## ADAM23 ADAM metallopeptidase domain 23, Macaca mulatta

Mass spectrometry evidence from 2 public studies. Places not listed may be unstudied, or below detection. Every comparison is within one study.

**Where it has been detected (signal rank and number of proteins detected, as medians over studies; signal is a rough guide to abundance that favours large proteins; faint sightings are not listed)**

- primary visual cortex; rank 520 of 1200 (1 study)
- supramarginal gyrus; rank 1200 of 6200 (1 study)
- superior temporal gyrus; rank 1400 of 6000 (1 study)
- frontal pole; rank 1500 of 6000 (1 study)
- hippocampus; rank 1600 of 5800 (1 study)